TCDM_04674 – Vacuolar protein sorting-associated protein 35 in Trypanosoma cruzi

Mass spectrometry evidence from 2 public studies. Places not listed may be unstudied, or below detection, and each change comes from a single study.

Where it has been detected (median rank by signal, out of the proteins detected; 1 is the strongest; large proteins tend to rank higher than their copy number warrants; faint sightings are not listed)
cultured cells (Trypanosoma cruzi with Rattus norvegicus): no. 800 of 3100 (1 study)
cultured cells: no. 1200 of 3400 (2 studies, 1000 to 1400)

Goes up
Trypanosoma cruzi Sylvio X10 amastigotes purified from infected H9-C2 cardiomyocyte cultures vs Trypanosoma cruzi Sylvio X10 epimastigotes from axenic culture | amastigotes vs epimastigotes | 2.1x (n=4)